== WASHC1 WASH complex subunit 1 in Gallus gallus ==

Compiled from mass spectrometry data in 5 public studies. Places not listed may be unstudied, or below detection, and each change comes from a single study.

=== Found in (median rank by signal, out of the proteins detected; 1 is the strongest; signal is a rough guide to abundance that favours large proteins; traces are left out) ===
* DT40 cells [rank 2400 of 6100 (1 study)]
* embryonic fibroblasts [rank 1600 of 2300 (1 study)]
* DF-1 cells [rank 2000 of 2800 (1 study)]
* liver [rank 3000 of 5300 (1 study)]
* brain [rank 3400 of 6300 (1 study)]